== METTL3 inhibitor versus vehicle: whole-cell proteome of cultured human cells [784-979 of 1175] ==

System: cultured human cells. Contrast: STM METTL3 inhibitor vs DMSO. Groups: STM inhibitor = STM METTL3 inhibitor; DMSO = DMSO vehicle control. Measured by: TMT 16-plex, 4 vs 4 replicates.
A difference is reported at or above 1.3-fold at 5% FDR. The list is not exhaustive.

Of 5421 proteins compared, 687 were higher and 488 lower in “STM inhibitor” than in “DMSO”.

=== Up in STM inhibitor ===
  PREPL Prolyl endopeptidase-like [Q4J6C6] | 1.4×, 4/4 agree
  SLC12A4 Solute carrier family 12 member 4 [Q9UP95] | 1.4×, 4/4 agree
  C8orf82 UPF0598 protein C8orf82 [Q6P1X6] | 1.4×, 4/4 agree
  SPATA20 Spermatogenesis-associated protein 20 [Q8TB22] | 1.4×, 4/4 agree
  CMC1 COX assembly mitochondrial protein homolog [Q7Z7K0] | 1.4×, 4/4 agree
  SLC2A1 Solute carrier family 2, facilitated glucose transporter member 1 [P11166] | 1.4×, 4/4 agree
  APC Adenomatous polyposis coli protein [P25054] | 1.4×, 4/4 agree
  PUS1 Pseudouridylate synthase 1 homolog [Q9Y606] | 1.4×, 4/4 agree
  MBOAT7 Membrane-bound acylglycerophosphatidylinositol O-acyltransferase MBOAT7 [Q96N66] | 1.4×, 4/4 agree
  GOLGA7 Golgin subfamily A member 7 [Q7Z5G4] | 1.4×, 4/4 agree
  WARS2 Tryptophan--tRNA ligase, mitochondrial [Q9UGM6] | 1.4×, 4/4 agree
  ATP2B4 Plasma membrane calcium-transporting ATPase 4 [P23634] | 1.4×, 4/4 agree
  APLP2 Amyloid beta precursor like protein 2 [Q06481] | 1.4×, 4/4 agree
  PLCD3 1-phosphatidylinositol 4,5-bisphosphate phosphodiesterase delta-3 [Q8N3E9] | 1.4×, 4/4 agree
  GOLGA4 Golgin subfamily A member 4 [Q13439] | 1.4×, 4/4 agree
  CERS2 Ceramide synthase 2 [Q96G23] | 1.4×, 4/4 agree
  XPR1 Solute carrier family 53 member 1 [Q9UBH6] | 1.4×, 4/4 agree
  PEX11B Peroxisomal membrane protein 11B [O96011] | 1.4×, 4/4 agree
  CNNM3 Metal transporter CNNM3 [Q8NE01] | 1.4×, 4/4 agree
  PKP2 Plakophilin-2 [Q99959] | 1.4×, 4/4 agree
  TXNDC5 Thioredoxin domain-containing protein 5 [Q8NBS9] | 1.4×, 4/4 agree
  ACOX1 Peroxisomal acyl-coenzyme A oxidase 1 [Q15067] | 1.4×, 4/4 agree
  GM2A Ganglioside GM2 activator [P17900] | 1.4×, 4/4 agree
  MRPS11 Small ribosomal subunit protein uS11m [P82912] | 1.4×, 4/4 agree
  SORCS2 VPS10 domain-containing receptor SorCS2 [Q96PQ0] | 1.4×, 4/4 agree
  METTL3 N(6)-adenosine-methyltransferase catalytic subunit METTL3 [Q86U44] | 1.4×, 4/4 agree
  YIPF4 Protein YIPF4 [Q9BSR8] | 1.4×, 4/4 agree
  FLVCR1 Choline/ethanolamine transporter FLVCR1 [Q9Y5Y0] | 1.4×, 4/4 agree
  ECH1 Delta(3,5)-Delta(2,4)-dienoyl-CoA isomerase, mitochondrial [Q13011] | 1.4×, 4/4 agree
  VAT1 Synaptic vesicle membrane protein VAT-1 homolog [Q99536] | 1.4×, 4/4 agree
  CHCHD4 Mitochondrial intermembrane space import and assembly protein 40 [Q8N4Q1] | 1.4×, 4/4 agree
  VIRMA Protein virilizer homolog [Q69YN4] | 1.4×, 4/4 agree
  CD81 CD81 antigen [P60033] | 1.4×, 4/4 agree
  CHCHD1 Small ribosomal subunit protein mS37 [Q96BP2] | 1.4×, 4/4 agree
  ARSB Arylsulfatase B [P15848] | 1.4×, 4/4 agree
  CD9 CD9 antigen [P21926] | 1.4×, 4/4 agree
  AGPAT1 1-acyl-sn-glycerol-3-phosphate acyltransferase alpha [Q99943] | 1.4×, 4/4 agree
  MRC2 C-type mannose receptor 2 [Q9UBG0] | 1.4×, 4/4 agree
  TK2 Thymidine kinase 2, mitochondrial [O00142] | 1.4×, 4/4 agree
  SLC25A29 Mitochondrial basic amino acids transporter [Q8N8R3] | 1.4×, 4/4 agree
  STEAP3 Metalloreductase STEAP3 [Q658P3] | 1.4×, 4/4 agree
  WFS1 Wolframin [O76024] | 1.4×, 4/4 agree
  SIGMAR1 Sigma non-opioid intracellular receptor 1 [Q99720] | 1.4×, 4/4 agree
  TYSND1 Peroxisomal leader peptide-processing protease [Q2T9J0] | 1.4×, 4/4 agree
  HSD17B12 Very-long-chain 3-oxoacyl-CoA reductase [Q53GQ0] | 1.4×, 4/4 agree
  TMEM63B Mechanosensitive cation channel TMEM63B [Q5T3F8] | 1.4×, 4/4 agree
  ARHGEF17 Rho guanine nucleotide exchange factor 17 [Q96PE2] | 1.4×, 4/4 agree
  ATRAID All-trans retinoic acid-induced differentiation factor [Q6UW56] | 1.4×, 4/4 agree
  BLTP2 Bridge-like lipid transfer protein family member 2 [Q14667] | 1.4×, 4/4 agree
  CCDC51 Mitochondrial potassium channel [Q96ER9] | 1.4×, 4/4 agree
  LRRC8E Volume-regulated anion channel subunit LRRC8E [Q6NSJ5] | 1.4×, 4/4 agree
  ECI1 Enoyl-CoA delta isomerase 1, mitochondrial [P42126] | 1.4×, 4/4 agree
  CS Citrate synthase, mitochondrial [O75390] | 1.4×, 4/4 agree
  BRI3BP BRI3-binding protein [Q8WY22] | 1.4×, 4/4 agree
  SAR1B Small COPII coat GTPase SAR1B [Q9Y6B6] | 1.4×, 4/4 agree
  OS9 Protein OS-9 [Q13438] | 1.4×, 4/4 agree
  COG7 Conserved oligomeric Golgi complex subunit 7 [P83436] | 1.4×, 4/4 agree
  MUC5AC Mucin-5AC [P98088] | 1.4×, 4/4 agree
  CDR2 Cerebellar degeneration-related protein 2 [Q01850] | 1.4×, 4/4 agree
  SCAMP4 Secretory carrier-associated membrane protein 4 [Q969E2] | 1.4×, 4/4 agree
  JTB Protein JTB [O76095] | 1.4×, 4/4 agree
  GNG12 Guanine nucleotide-binding protein G(I)/G(S)/G(O) subunit gamma-12 [Q9UBI6] | 1.4×, 4/4 agree
  ST3GAL6 Type 2 lactosamine alpha-2,3-sialyltransferase [Q9Y274] | 1.4×, 4/4 agree
  CYP2S1 Cytochrome P450 2S1 [Q96SQ9] | 1.4×, 4/4 agree
  ABCC5 ATP-binding cassette sub-family C member 5 [O15440] | 1.4×, 4/4 agree
  PLPP1 Phospholipid phosphatase 1 [O14494] | 1.4×, 4/4 agree
  RTN4 Reticulon-4 [Q9NQC3] | 1.4×, 4/4 agree
  GOLGA1 Golgin subfamily A member 1 [Q92805] | 1.4×, 4/4 agree
  CTNND1 Catenin delta-1 [O60716] | 1.4×, 4/4 agree
  TACC1 Transforming acidic coiled-coil-containing protein 1 [O75410] | 1.4×, 4/4 agree
  TMEM63A Mechanosensitive cation channel TMEM63A [O94886] | 1.4×, 4/4 agree
  MAN2A2 Alpha-mannosidase 2x [P49641] | 1.4×, 4/4 agree
  CPOX Oxygen-dependent coproporphyrinogen-III oxidase, mitochondrial [P36551] | 1.4×, 4/4 agree
  TUFM Elongation factor Tu, mitochondrial [P49411] | 1.4×, 4/4 agree
  PTPRA Receptor-type tyrosine-protein phosphatase alpha [P18433] | 1.4×, 4/4 agree
  ABCD4 Lysosomal cobalamin transporter ABCD4 [O14678] | 1.4×, 4/4 agree
  SDC2 Syndecan-2 [P34741] | 1.4×, 4/4 agree
  CCRL2 C-C chemokine receptor-like 2 [O00421] | 1.4×, 4/4 agree
  GCC2 GRIP and coiled-coil domain-containing protein 2 [Q8IWJ2] | 1.4×, 4/4 agree
  DPM3 Dolichol-phosphate mannosyltransferase subunit 3 [Q9P2X0] | 1.4×, 4/4 agree
  RHOQ Rho-related GTP-binding protein RhoQ [P17081] | 1.4×, 4/4 agree
  OCLN Occludin [Q16625] | 1.4×, 4/4 agree
  SLC43A1 Large neutral amino acids transporter small subunit 3 [O75387] | 1.4×, 4/4 agree
  SDC4 Syndecan-4 [P31431] | 1.4×, 4/4 agree
  GALNT5 Polypeptide N-acetylgalactosaminyltransferase 5 [Q7Z7M9] | 1.4×, 4/4 agree
  ADAM10 Disintegrin and metalloproteinase domain-containing protein 10 [O14672] | 1.4×, 4/4 agree
  TBL2 Transducin beta-like protein 2 [Q9Y4P3] | 1.4×, 4/4 agree
  BTN3A2 Butyrophilin subfamily 3 member A2 [P78410] | 1.4×, 4/4 agree
  ZMAT5 Zinc finger matrin-type protein 5 [Q9UDW3] | 1.4×, 4/4 agree
  CDC42EP4 Cdc42 effector protein 4 [Q9H3Q1] | 1.4×, 4/4 agree
  CLPP ATP-dependent Clp protease proteolytic subunit, mitochondrial [Q16740] | 1.4×, 4/4 agree
  ACAA1 3-ketoacyl-CoA thiolase, peroxisomal [P09110] | 1.4×, 4/4 agree
  TYK2 Non-receptor tyrosine-protein kinase TYK2 [P29597] | 1.4×, 4/4 agree
  CMC2 COX assembly mitochondrial protein 2 homolog [Q9NRP2] | 1.4×, 4/4 agree
  TMEM11 Transmembrane protein 11, mitochondrial [P17152] | 1.4×, 4/4 agree
  SAR1A Small COPII coat GTPase SAR1A [Q9NR31] | 1.4×, 4/4 agree
  ZDHHC5 Palmitoyltransferase ZDHHC5 [Q9C0B5] | 1.4×, 4/4 agree
  VANGL1 Vang-like protein 1 [Q8TAA9] | 1.4×, 4/4 agree
  SLC44A2 Choline transporter-like protein 2 [Q8IWA5] | 1.4×, 4/4 agree

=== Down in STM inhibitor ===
  SMC4 Structural maintenance of chromosomes protein 4 [Q9NTJ3] | 1.3×, 4/4 agree
  EIF3D Eukaryotic translation initiation factor 3 subunit D [O15371] | 1.3×, 4/4 agree
  AGPAT5 1-acyl-sn-glycerol-3-phosphate acyltransferase epsilon [Q9NUQ2] | 1.3×, 4/4 agree
  RB1 Retinoblastoma-associated protein [P06400] | 1.3×, 4/4 agree
  KIF3A Kinesin-like protein KIF3A [Q9Y496] | 1.3×, 4/4 agree
  PM20D2 Xaa-Arg dipeptidase [Q8IYS1] | 1.3×, 4/4 agree
  CLUH Clustered mitochondria protein homolog [O75153] | 1.3×, 4/4 agree
  BZW2 eIF5-mimic protein 1 [Q9Y6E2] | 1.3×, 4/4 agree
  POLA2 DNA polymerase alpha subunit B [Q14181] | 1.3×, 4/4 agree
  PPP2R5E Serine/threonine-protein phosphatase 2A 56 kDa regulatory subunit epsilon isoform [Q16537] | 1.3×, 4/4 agree
  NCDN Neurochondrin [Q9UBB6] | 1.3×, 4/4 agree
  NSMCE1 Non-structural maintenance of chromosomes element 1 homolog [Q8WV22] | 1.3×, 4/4 agree
  CSDE1 Cold shock domain-containing protein E1 [O75534] | 1.3×, 4/4 agree
  TRIP13 Pachytene checkpoint protein 2 homolog [Q15645] | 1.3×, 4/4 agree
  NUDC Nuclear migration protein nudC [Q9Y266] | 1.3×, 4/4 agree
  TBL3 Transducin beta-like protein 3 [Q12788] | 1.3×, 4/4 agree
  GSTT2 Glutathione S-transferase theta-2 [P0CG29] | 1.3×, 4/4 agree
  COPZ1 Coatomer subunit zeta-1 [P61923] | 1.3×, 4/4 agree
  EXOSC2 Exosome complex component RRP4 [Q13868] | 1.3×, 4/4 agree
  PDCD5 Programmed cell death protein 5 [O14737] | 1.3×, 4/4 agree
  PARVA Alpha-parvin [Q9NVD7] | 1.3×, 4/4 agree
  COTL1 Coactosin-like protein [Q14019] | 1.3×, 4/4 agree
  ANKRD28 Serine/threonine-protein phosphatase 6 regulatory ankyrin repeat subunit A [O15084] | 1.3×, 4/4 agree
  RPS17 Small ribosomal subunit protein eS17 [P08708] | 1.3×, 4/4 agree
  EBNA1BP2 Probable rRNA-processing protein EBP2 [Q99848] | 1.3×, 4/4 agree
  RBM8A RNA-binding protein 8A [Q9Y5S9] | 1.3×, 4/4 agree
  RFC4 Replication factor C subunit 4 [P35249] | 1.3×, 4/4 agree
  MYBBP1A Myb-binding protein 1A [Q9BQG0] | 1.3×, 4/4 agree
  UBE2V2 Ubiquitin-conjugating enzyme E2 variant 2 [Q15819] | 1.3×, 4/4 agree
  VASP Vasodilator-stimulated phosphoprotein [P50552] | 1.3×, 4/4 agree
  AARS1 Alanine--tRNA ligase, cytoplasmic [P49588] | 1.3×, 4/4 agree
  USP11 Ubiquitin carboxyl-terminal hydrolase 11 [P51784] | 1.3×, 4/4 agree
  WDR82 WD repeat-containing protein 82 [Q6UXN9] | 1.3×, 4/4 agree
  PFDN1 Prefoldin subunit 1 [O60925] | 1.3×, 4/4 agree
  PSMA7 Proteasome subunit alpha type-7 [O14818] | 1.3×, 4/4 agree
  EIF1AX Eukaryotic translation initiation factor 1A, X-chromosomal [P47813] | 1.3×, 4/4 agree
  TARS1 Threonine--tRNA ligase 1, cytoplasmic [P26639] | 1.3×, 4/4 agree
  H2BC20P Putative histone H2B type 2-C [Q6DN03] | 1.3×, 4/4 agree
  PGAM4 Probable phosphoglycerate mutase 4 [Q8N0Y7] | 1.3×, 4/4 agree
  GGCT Gamma-glutamylcyclotransferase [O75223] | 1.3×, 4/4 agree
  HNRNPH1 Heterogeneous nuclear ribonucleoprotein H [P31943] | 1.3×, 4/4 agree
  RSL1D1 Ribosomal L1 domain-containing protein 1 [O76021] | 1.3×, 4/4 agree
  RPA1 Replication protein A 70 kDa DNA-binding subunit [P27694] | 1.3×, 4/4 agree
  APAF1 Apoptotic protease-activating factor 1 [O14727] | 1.3×, 4/4 agree
  UBE3C Ubiquitin-protein ligase E3C [Q15386] | 1.3×, 4/4 agree
  GPKOW G-patch domain and KOW motifs-containing protein [Q92917] | 1.3×, 4/4 agree
  KNTC1 Kinetochore-associated protein 1 [P50748] | 1.3×, 4/4 agree
  LCP1 Plastin-2 [P13796] | 1.3×, 4/4 agree
  NELFCD Negative elongation factor C/D [Q8IXH7] | 1.3×, 4/4 agree
  ALDOA Fructose-bisphosphate aldolase A [P04075] | 1.3×, 4/4 agree
  CALB2 Calretinin [P22676] | 1.3×, 4/4 agree
  STMN1 Stathmin [P16949] | 1.3×, 4/4 agree
  UAP1 UDP-N-acetylhexosamine pyrophosphorylase [Q16222] | 1.3×, 4/4 agree
  HIF1AN Hypoxia-inducible factor 1-alpha inhibitor [Q9NWT6] | 1.3×, 4/4 agree
  EIF2B4 Translation initiation factor eIF2B subunit delta [Q9UI10] | 1.3×, 4/4 agree
  ELP2 Elongator complex protein 2 [Q6IA86] | 1.3×, 4/4 agree
  HSPA14 Heat shock 70 kDa protein 14 [Q0VDF9] | 1.3×, 4/4 agree
  EIF3H Eukaryotic translation initiation factor 3 subunit H [O15372] | 1.3×, 4/4 agree
  TXNL1 Thioredoxin-like protein 1 [O43396] | 1.3×, 4/4 agree
  CCT7 T-complex protein 1 subunit eta [Q99832] | 1.3×, 4/4 agree
  RPS3A Small ribosomal subunit protein eS1 [P61247] | 1.3×, 4/4 agree
  HSP90AB1 Heat shock protein HSP 90-beta [P08238] | 1.3×, 4/4 agree
  GMDS GDP-mannose 4,6 dehydratase [O60547] | 1.3×, 4/4 agree
  NEDD4L E3 ubiquitin-protein ligase NEDD4-like [Q96PU5] | 1.3×, 4/4 agree
  MCM6 DNA replication licensing factor MCM6 [Q14566] | 1.3×, 4/4 agree
  RPS14 Small ribosomal subunit protein uS11 [P62263] | 1.3×, 4/4 agree
  CASP3 Caspase-3 [P42574] | 1.3×, 4/4 agree
  VPS26C Vacuolar protein sorting-associated protein 26C [O14972] | 1.3×, 4/4 agree
  APEX1 DNA repair nuclease/redox regulator APEX1 [P27695] | 1.3×, 4/4 agree
  TOP2A DNA topoisomerase 2-alpha [P11388] | 1.3×, 4/4 agree
  LUC7L Putative RNA-binding protein Luc7-like 1 [Q9NQ29] | 1.3×, 4/4 agree
  NCAPG2 Condensin-2 complex subunit G2 [Q86XI2] | 1.3×, 4/4 agree
  DRG1 Developmentally-regulated GTP-binding protein 1 [Q9Y295] | 1.3×, 4/4 agree
  APRT Adenine phosphoribosyltransferase [P07741] | 1.3×, 4/4 agree
  CLIC1 Chloride intracellular channel protein 1 [O00299] | 1.3×, 4/4 agree
  PFN1 Profilin-1 [P07737] | 1.3×, 4/4 agree
  HMGN5 High mobility group nucleosome-binding domain-containing protein 5 [P82970] | 1.3×, 4/4 agree
  PGM3 Phosphoacetylglucosamine mutase [O95394] | 1.3×, 4/4 agree
  RPS20 Small ribosomal subunit protein uS10 [P60866] | 1.3×, 4/4 agree
  ARAF Serine/threonine-protein kinase A-Raf [P10398] | 1.3×, 4/4 agree
  RPSA Small ribosomal subunit protein uS2 [P08865] | 1.3×, 4/4 agree
  CDC42EP2 Cdc42 effector protein 2 [O14613] | 1.3×, 4/4 agree
  CBFB Core-binding factor subunit beta [Q13951] | 1.3×, 4/4 agree
  NOSIP Nitric oxide synthase-interacting protein [Q9Y314] | 1.3×, 4/4 agree
  ARIH1 E3 ubiquitin-protein ligase ARIH1 [Q9Y4X5] | 1.3×, 4/4 agree
  RPS5 Small ribosomal subunit protein uS7 [P46782] | 1.3×, 4/4 agree
  UBXN7 UBX domain-containing protein 7 [O94888] | 1.3×, 4/4 agree
  ACTR6 Actin-related protein 6 [Q9GZN1] | 1.3×, 4/4 agree
  TTLL12 Tubulin--tyrosine ligase-like protein 12 [Q14166] | 1.3×, 4/4 agree
  WDR77 Methylosome protein WDR77 [Q9BQA1] | 1.3×, 4/4 agree
  TUBAL3 Tubulin alpha chain-like 3 [A6NHL2] | 1.3×, 4/4 agree
  WDR74 WD repeat-containing protein 74 [Q6RFH5] | 1.3×, 4/4 agree
  HEATR3 HEAT repeat-containing protein 3 [Q7Z4Q2] | 1.3×, 4/4 agree
  RPS15A Small ribosomal subunit protein uS8 [P62244] | 1.3×, 4/4 agree
  PSMC3 26S proteasome regulatory subunit 6A [P17980] | 1.3×, 4/4 agree
  HMGN2 Non-histone chromosomal protein HMG-17 [P05204] | 1.3×, 4/4 agree
  RPS21 Small ribosomal subunit protein eS21 [P63220] | 1.3×, 4/4 agree